## Arhgap31 – Rho GTPase activating protein 31, Rattus norvegicus

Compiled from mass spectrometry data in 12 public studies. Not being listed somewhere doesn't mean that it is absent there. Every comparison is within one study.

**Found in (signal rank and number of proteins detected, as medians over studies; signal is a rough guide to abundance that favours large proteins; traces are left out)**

* right atrium; rank 810 of 5700 (1 study)
* left atrium; rank 840 of 5600 (1 study)
* right ventricle; rank 1400 of 5300 (1 study)
* left ventricle; rank 1400 of 5400 (1 study)
* lung; rank 2900 of 7600 (2 studies, 2800 to 2900)
* oligodendrocyte precursor cells; rank 1900 of 3400 (1 study)
* primitive heart tube; rank 2900 of 7100 (1 study)
* INS-1 cells; rank 2500 of 5000 (1 study)
* heart; rank 3200 of 6500 (2 studies, 2800 to 3600)
* glomerulus; rank 3200 of 6200 (1 study)
* NR8383 cells; rank 3500 of 6000 (1 study)
* bone marrow mesenchymal stromal cells; rank 4300 of 7300 (1 study)

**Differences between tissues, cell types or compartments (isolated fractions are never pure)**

* tubules vs glomeruli, after ex vivo perifusion [Rattus norvegicus]: 7.6x lower (n=3)
* right atrium vs right ventricle [heart tissue of rats]: 2.3x higher (n=3)

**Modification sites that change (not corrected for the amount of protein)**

* S619 phosphorylation (D4A987): hyperosmotic stress vs untreated [differentiated rat L6 myotubes]: 1.8x lower (n=3)
* T615 phosphorylation (D4A987): hyperosmotic stress vs untreated [differentiated rat L6 myotubes]: 1.8x lower (n=3)